## ZNF691 (Zinc finger protein 691) in Homo sapiens [Q5VV52]

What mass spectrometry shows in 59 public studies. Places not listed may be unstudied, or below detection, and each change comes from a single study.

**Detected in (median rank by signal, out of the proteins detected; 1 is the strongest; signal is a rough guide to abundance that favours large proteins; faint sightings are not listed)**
• skeletal muscle fibers — rank 1900 of 3200 (1 study)
• cancer cell lines — rank 3000 of 7300 (1 study)
• D283 Med cells — rank 3600 of 9600 (1 study)
• THP-1 cells — rank 2900 of 5600 (4 studies, 2000 to 3700)
• iPSC-derived neuronal cells — rank 3600 of 7600 (1 study)
• Merkel cell carcinoma xenograft tumor (Homo sapiens with Mus musculus) — rank 4400 of 11000 (1 study)
• Ishikawa cells — rank 3500 of 6800 (1 study)
• SEM cells — rank 4100 of 8100 (1 study)
• T-REx-293 cells — rank 4400 of 8900 (1 study)
• induced pluripotent stem cells — rank 4300 of 8000 (7 studies, 2200 to 4900)
• SUM159PT cells — rank 3600 of 5500 (1 study)
• HEK293T cells (Homo sapiens with Severe acute respiratory syndrome coronavirus 2) — rank 3500 of 5200 (1 study)
• mobilized peripheral blood CD34+ cells — rank 4400 of 8300 (1 study)
• HEK293T cells — rank 3800 of 5800 (3 studies, 3500 to 5000)
• iPSC-derived cardiomyocytes — rank 5700 of 11000 (1 study)
• T-ALL cells — rank 4800 of 7500 (1 study)
• H460 cells — rank 4600 of 6500 (1 study)
• CD34+ hematopoietic stem/progenitor cells — rank 4800 of 7000 (1 study)
• embryonic stem cells — rank 4800 of 6900 (1 study)
• HEK293 cells — rank 5300 of 8200 (7 studies, 2500 to 5900)
• MDA-MB-468 cells — rank 6300 of 11000 (1 study)
• LS180 cells — rank 6400 of 11000 (1 study)
• SW480 cells — rank 5700 of 8500 (1 study)

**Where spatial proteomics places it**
• nucleus — NCI-H1975 cells, NCI-H2009 cells, HEK293 cells
• nucleus, including speckles — HCC827 cells
• high-density nucleosol, including ribosome — NCI-H322 cells

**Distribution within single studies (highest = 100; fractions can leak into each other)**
• fractions of neural stem cells: nucleus 100, whole 31, cytosol 14

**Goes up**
• gemcitabine (20 nM, 24 h) vs untreated [human A375 melanoma cells]: 1.5x (n=3)
• doxycycline-induced SPG7 E409Q vs uninduced (DMSO) [human HEK cells with inducible His-tagged SPG7]: 2.2x (n=5)
• cysteine-free medium vs complete medium (24 h) [human HEK293T cells]: 1.8x (n=4)
• iPSC 201B7 vs parental dermal fibroblasts [human induced pluripotent stem cells 201B7 vs human dermal fibroblasts HDF1388 in culture]: quantified only in iPSC (n=3)

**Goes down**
• EBV infection (2 days) vs uninfected [primary B cells isolated from human peripheral blood and cultured]: 1.7x (n=3)
• EBV infection (4 days) vs uninfected [primary B cells isolated from human peripheral blood and cultured]: 1.9x (n=3)
• EBV infection (7 days) vs uninfected [primary B cells isolated from human peripheral blood and cultured]: 2.1x (n=3)
• EBV infection (14 days) vs uninfected [primary B cells isolated from human peripheral blood and cultured]: 2.4x (n=3)
• EBV infection (28 days) vs uninfected [primary B cells isolated from human peripheral blood and cultured]: 2x (n=3)
• cortical organoids (IDMA medium) vs undifferentiated iPSCs [10-week cortical organoids differentiated from human induced pluripotent stem cells vs human induced pluripotent stem cells (UCLiOO017-A-1 line)]: quantified only in iPSC (n=3)
• BRG1 knockout after 8 months vs early time point [human HCT116 colorectal cancer cells]: 1.5x (n=2)
• MG132 vs DMSO in complete medium [human HEK293T cells]: 1.5x (n=4)
• MG132 vs DMSO in cysteine-free medium [human HEK293T cells]: 1.5x (n=4)
• induced hepatocytes vs iPSCs, both control [induced hepatocytes differentiated from human iPSCs in culture vs human induced pluripotent stem cells]: 1.9x (n=5)
• Ngn2-induced neurons (18 days) vs hiPSCs [human hiPSC-derived Ngn2-induced neurons vs human hiPSCs]: 13x (n=2)
• day 4 vs day 0 of neuronal differentiation [H9 human embryonic stem cells differentiating into induced neurons by NGN2 induction]: 1.4x (n=2)
• day 8 vs day 0 of neuronal differentiation [H9 human embryonic stem cells differentiating into induced neurons by NGN2 induction]: 1.5x (n=2)
• day 10 vs day 0 of neuronal differentiation [H9 human embryonic stem cells differentiating into induced neurons by NGN2 induction]: 1.6x (n=2)
• day 12 vs day 0 of neuronal differentiation [H9 human embryonic stem cells differentiating into induced neurons by NGN2 induction]: 1.4x (n=2)
• day 7 of neuronal induction vs undifferentiated iPSCs [human iPSC-derived cells carrying doxycycline-inducible NGN2, cultured feeder-free]: 2x (n=3)
• day 14 of neuronal induction vs undifferentiated iPSCs [human iPSC-derived cells carrying doxycycline-inducible NGN2, cultured feeder-free]: 2.1x (n=3)
• day 17 of differentiation vs day 0 [human induced pluripotent stem cells differentiated into keratinocytes in culture]: 2.1x (n=5)
• day 7 of neuronal differentiation vs undifferentiated iPSCs [human KOLF2.1J iPSCs differentiated into neurons in culture]: 2.1x (n=5)
• day 10 of neuronal differentiation vs undifferentiated iPSCs [human KOLF2.1J iPSCs differentiated into neurons in culture]: 2x (n=5)
• day 14 of neuronal differentiation vs undifferentiated iPSCs [human KOLF2.1J iPSCs differentiated into neurons in culture]: 4.3x (n=5)
• day 21 of neuronal differentiation vs undifferentiated iPSCs [human KOLF2.1J iPSCs differentiated into neurons in culture]: 3.1x (n=5)

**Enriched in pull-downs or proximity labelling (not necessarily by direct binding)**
• PHB2-BirA*-Flag pull-down vs BirA*-Flag alone [streptavidin pull-downs from human cultured cells expressing BirA*-Flag fusions]: 5x (n=3)
• FLAG-SCRIB pull-down vs control pull-down [anti-FLAG pull-downs from human HEK293T cells]: 23x (n=9)
• C/EBPα p30-BirA vs BirA alone [neutravidin pull-downs of biotinylated proteins from human NB4 cells expressing BirA ligase]: 3.7x (n=4)
• double-stranded ISD vs single-stranded ISD DNA [nucleic acid affinity pull-downs from lysates of human THP-1 cells]: 15x (n=3)
• NS4B BioID vs negative control [BioID proximity-labelled proteins from human T-REx HEK293 cells]: 3.7x (n=4)

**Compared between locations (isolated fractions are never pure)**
• nucleus vs cytosol, resting cells [Homo sapiens CD4+ T cells]: 2.5x higher (n=3)
• nucleus vs whole cell input [human neural stem cells]: 3.2x higher (n=4)
• nucleus vs cytosol [human neural stem cells]: 7.2x higher (n=4)

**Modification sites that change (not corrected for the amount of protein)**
• K196 acetylation (Q5VV52): HDAC3 knockout with catalytically inactive HDAC3 vs wild type [human HAP1 cells]: 1.4x higher (n=3)
• S184 phosphorylation (Q5VV52): 30 min anti-IgM stimulation vs unstimulated, both with DMSO solvent [human BL-2 Burkitt lymphoma cells]: 3.4x lower (n=2)
• S184 phosphorylation (Q5VV52): 8 days vs 0 min of differentiation [human pluripotent stem cells differentiating into cerebral organoids]: 1.6x lower (n=4)
• S314 phosphorylation (Q5VV52): cisplatin for 24 h vs untreated, V5 control cells [human OVCAR5 ovarian cancer cells]: quantified only in V5 cisplatin 24h (n=4)
• S315 phosphorylation (Q5VV52): vvDD-IL2 vaccinia virus infection vs mock [human PANC-1 pancreatic carcinoma cells]: 1.4x higher (n=4)
• S39 phosphorylation (Q5VV52): 4 days vs 0 min of differentiation [human pluripotent stem cells differentiating into cerebral organoids]: 1.4x higher (n=4)
• S75 phosphorylation (Q5VV52): copanlisib (24 h) vs vehicle control (24 h) [human pancreatic ductal adenocarcinoma cells]: 2.3x lower (n=3)